## Protein Jade-1 (Jade1) in Mus musculus [Q6ZPI0]

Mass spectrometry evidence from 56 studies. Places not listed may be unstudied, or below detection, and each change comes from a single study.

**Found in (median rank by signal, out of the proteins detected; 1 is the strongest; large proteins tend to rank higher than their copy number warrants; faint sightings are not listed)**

CGR8 cells; no. 460 of 6000 (1 study)
MH22a cells; no. 800 of 6300 (1 study)
embryonic stem cells; no. 1500 of 5000 (22 studies, middle half 1100 to 1700)
gastruloids; no. 1600 of 5000 (1 study)
E0771 cells; no. 2000 of 6000 (1 study)
mIMCD3 cells; no. 1900 of 5400 (1 study)
pluripotent stem cells; no. 2400 of 7000 (1 study)
spermatogonia; no. 2600 of 5900 (2 studies, 2100 to 3100)
spermatocytes; no. 4300 of 7000 (1 study)
testis; no. 5900 of 9600 (2 studies, 5700 to 6100)

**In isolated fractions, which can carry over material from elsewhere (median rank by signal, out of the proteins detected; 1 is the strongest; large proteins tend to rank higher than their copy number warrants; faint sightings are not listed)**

embryonic stem cells, mitotic chromosomes; no. 270 of 3100 (1 study)
embryonic stem cells, chromatin; no. 390 of 3400 (6 studies, 200 to 470)
embryonic stem cells, nucleus; no. 640 of 4900 (2 studies, 560 to 710)
early differentiated embryonic stem cells, chromatin; no. 650 of 4200 (1 study)
pluripotent stem cells, chromatin; no. 750 of 5600 (1 study)
epiblast stem cells, chromatin; no. 890 of 4000 (1 study)
stem cells, chromatin; no. 1300 of 4600 (1 study)

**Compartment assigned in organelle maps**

nuclear chromatin; E14TG2a cells
chromatin; E14TG2a cells

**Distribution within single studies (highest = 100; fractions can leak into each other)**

fractions of neural stem cells: nucleus 100, whole 18, cytosol 15

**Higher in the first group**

LPS and IL-4 (24 h) vs naive, in CD19+ B cells sorted from lymph nodes of adult C57BL/6 mice: 2.3× (n=3)
CD3/CD28 stimulation for 48 h vs not stimulated, Foxk1 knockout, in CD8+ T cells from wild-type mice: 2.2× (n=4)
CYLD-deficient vs wild-type, day 4 of reprogramming, in mouse embryonic fibroblasts and early iPSC colonies during reprogramming with Yamanaka factors: 2.6× (n=3)
6-AN/Cys@ZIF-8 (24 h) vs untreated, in mouse Hepa1-6 hepatoma cells: 2× (n=4)
osmotic stress (sucrose 450 mosm/L, 24 h) vs control medium, both mock transfected, in mouse embryonic fibroblast (MEF) cells: 1.5× (n=5)

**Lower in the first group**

day 3 vs day 0 of reprogramming, wild-type, in mouse embryonic fibroblasts and early iPSC colonies during reprogramming with Yamanaka factors: 1.7× (n=3)
48 h of epiblast-like cell induction vs untreated, in mouse embryonic stem cells (E14TG2a) differentiated towards epiblast-like cells: 2.2× (n=4)
72 h of epiblast-like cell induction vs untreated, in mouse embryonic stem cells (E14TG2a) differentiated towards epiblast-like cells: 4.8× (n=4)
48 h vs 0 h, in mouse embryonic stem cell-derived gastruloids: 1.5× (n=3)
72 h vs 0 h, in mouse embryonic stem cell-derived gastruloids: 1.6× (n=3)
96 h vs 0 h, in mouse embryonic stem cell-derived gastruloids: 2.3× (n=3)
120 h vs 0 h, in mouse embryonic stem cell-derived gastruloids: 2.4× (n=3)
zygotene vs leptotene spermatocytes, in sorted male germ cells from mouse testis: 4.8× (n=3)
pathogenic Th2 (TSLP + anti-GITR) vs classical Th2 polarisation, in HDAC1 knockout cells, in in vitro polarised CD4+ T cells from spleen and lymph nodes of mice: 1.4× (n=4)

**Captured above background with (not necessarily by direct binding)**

flow-sorted mitotic chromosomes vs mitotic lysate pellet, in mitotic lysate pellet of metaphase-arrested mouse E14Tg2a embryonic stem cells: 4.6× (n=3)
FLAG-Eif4a2 PTC pull-down vs empty FLAG vector, in anti-FLAG pull-downs from Eif4a2-knockout mouse embryonic stem cells: 5× (n=3)
H3K9me3-targeted ProtA-Turbo vs IgG-targeted control, in Suv39h wild-type cells, in streptavidin pull-downs after antibody-targeted ProtA-Turbo biotinylation in mouse embryonic stem cells: 2.5× (n=2)
TRF2 ChIP vs IgG ChIP, in ChIP pull-downs of crosslinked chromatin from mouse R1E embryonic stem cells: 2.1× (n=4)
BRD2 (anti-mAID) pull-down vs IgG control, in anti-mAID pull-downs from nuclear extracts of mouse embryonic stem cells with endogenous BRD2-mAID-V5: quantified only in BRD2 pull-down (n=3)
KLF5 antibody pull-down vs IgG control, in anti-KLF5 and control IgG immunoprecipitations from mouse E14 embryonic stem cells: 4.7× (n=3)

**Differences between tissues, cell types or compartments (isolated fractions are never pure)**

GFP-positive interneurons vs GFP-negative cells, both sham, in Mus musculus: quantified only in GFP+ sham (n=6)
BFP-positive vs reporter-negative cells, in FACS-sorted cells from mouse embryonic stem cell-derived gastruloids: quantified only in BFP-positive (n=3)
nucleus vs whole cell input, in mouse neural stem cells: 5.4× higher (n=4)
nucleus vs cytosol, in mouse neural stem cells: 6.1× higher (n=4)

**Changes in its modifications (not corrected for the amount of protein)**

S392 phosphorylation (Q6ZPI0): HBSS starvation (1 h) vs fed DMEM, in ULK1-re-expressing cells, in ULK1/ULK2 double knockout mouse embryonic fibroblasts: 2.6× higher (n=5)
S396 phosphorylation (Q6ZPI0): HBSS starvation (1 h) vs fed DMEM, in ULK1-re-expressing cells, in ULK1/ULK2 double knockout mouse embryonic fibroblasts: 1.7× lower (n=5)
S396 phosphorylation (Q6ZPI0): 72 h of epiblast-like cell induction vs untreated, in mouse embryonic stem cells (E14TG2a) differentiated towards epiblast-like cells: quantified only in 0 min (n=4)
S704 phosphorylation (Q6ZPI0): 72 h of epiblast-like cell induction vs untreated, in mouse embryonic stem cells (E14TG2a) differentiated towards epiblast-like cells: 5.3× lower (n=4)
S704 phosphorylation (Q6ZPI0): day 3 vs day 1 after plating, Erk1 R84H, in mouse NIH3T3 cell clones stably expressing human Erk1: 2.7× lower (n=3)
S735 phosphorylation (Q6ZPI0): insulin stimulation vs no insulin, both untreated, in 3T3-L1 adipocytes differentiated in culture from fibroblasts: 2.2× higher (n=4)
S735 phosphorylation (Q6ZPI0): insulin (100 nM, 10 min) vs no insulin, in control cells, in mouse 3T3-L1 adipocytes differentiated in culture: 2.2× higher (n=6)
S735 phosphorylation (Q6ZPI0): insulin (100 nM, 10 min) vs no insulin, in dexamethasone-treated cells, in mouse 3T3-L1 adipocytes differentiated in culture: 3.5× higher (n=4)
S735 phosphorylation (Q6ZPI0): chronic insulin vs untreated, both insulin-stimulated, in mouse 3T3-L1 adipocytes differentiated in culture: 3× lower (n=4)
S735 phosphorylation (Q6ZPI0): quizartinib (24 h) vs untreated, in mouse Ba/F3 cells expressing FLT3-ITD with the insertion in the juxtamembrane domain: 2.1× lower (n=4)
S735 phosphorylation (Q6ZPI0): 72 h of epiblast-like cell induction vs untreated, in mouse embryonic stem cells (E14TG2a) differentiated towards epiblast-like cells: 5.6× lower (n=4)
S735 phosphorylation (Q6ZPI0): day 3 vs day 1 after plating, wild-type Erk1, in mouse NIH3T3 cell clones stably expressing human Erk1: 2.3× lower (n=3)
S735 phosphorylation (Q6ZPI0): day 3 vs day 1 after plating, Erk1 R84H, in mouse NIH3T3 cell clones stably expressing human Erk1: 4.4× lower (n=3)
S735 phosphorylation (Q6ZPI0): BVD-523 vs no inhibitor, Erk1 R84S, day 3, in mouse NIH3T3 cell clones stably expressing human Erk1: 2.2× lower (n=3)
S802 phosphorylation (Q6ZPI0): 450 mOsm/l medium vs 350 mOsm/l control, both at 37 °C, in quiescent primary lung fibroblasts from mice, grown to confluence in culture: 1.6× higher (n=2)
S804 phosphorylation (Q6ZPI0): insulin (100 nM, 10 min) vs no insulin, in MPQ-treated cells, in mouse 3T3-L1 adipocytes differentiated in culture: 3× lower (n=4)
S804 phosphorylation (Q6ZPI0): insulin (100 nM, 10 min) vs no insulin, in antimycin A-treated cells, in mouse 3T3-L1 adipocytes differentiated in culture: 2.2× lower (n=4)
S834 phosphorylation (Q6ZPI0): 4OHT induction of cRAF-ErT2 (2 h) vs non-induced, both with DMSO, in Erk1-knockout, Erk2-null mouse embryonic stem cells expressing analogue-sensitive Erk2 Q103A and inducible cRAF-ErT2: 2.4× higher (n=3)
S90 phosphorylation (Q6ZPI0): 72 h of epiblast-like cell induction vs untreated, in mouse embryonic stem cells (E14TG2a) differentiated towards epiblast-like cells: 6.3× lower (n=4)
T732 phosphorylation (Q6ZPI0): 5 min of epiblast-like cell induction vs untreated, in mouse embryonic stem cells (E14TG2a) differentiated towards epiblast-like cells: 3.7× higher (n=4)